# TY2B-DR1 – Transposon Ty2-DR1 Gag-Pol polyprotein in Saccharomyces cerevisiae

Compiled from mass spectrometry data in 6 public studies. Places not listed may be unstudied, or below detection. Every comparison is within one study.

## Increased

8 mM DTT (2 h) vs untreated — whole-cell homogenate of Saccharomyces cerevisiae (strain SSY122) cells grown in SCD medium — 6.1-fold (n=3)
2 ug/ml tunicamycin (3 h) vs untreated — whole-cell homogenate of Saccharomyces cerevisiae (strain SSY122) cells grown in SCD medium — 4.9-fold (n=3)

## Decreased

tunicamycin (4 h) vs untreated, in rpn4 deletion cells — wild-type Saccharomyces cerevisiae cells grown in SCD medium — 2.7-fold (n=4)
Zeocin vs untreated, in wild-type cells — chromatin fraction of alpha-factor G1-arrested Saccharomyces cerevisiae cells — 1.6-fold (n=3)
Zeocin vs untreated, in arp8 deletion cells — whole-cell extract of alpha-factor G1-arrested Saccharomyces cerevisiae cells — 1.5-fold (n=3)
2 h glycerol at 37°C vs glucose, wild type — Saccharomyces cerevisiae BY4741 cells — 2.1-fold (n=4)
desiccated and rehydrated soluble fraction vs total lysate — clarified lysate of Saccharomyces cerevisiae BY4742 cells from log-phase culture — 1.6-fold (n=3)
strain YSy764 vs wild-type BY4741, both in SC medium — Saccharomyces cerevisiae cells — 1.6-fold (n=3)
strain YSy764 vs wild-type BY4741, both in SCG medium — Saccharomyces cerevisiae cells — 2-fold (n=3)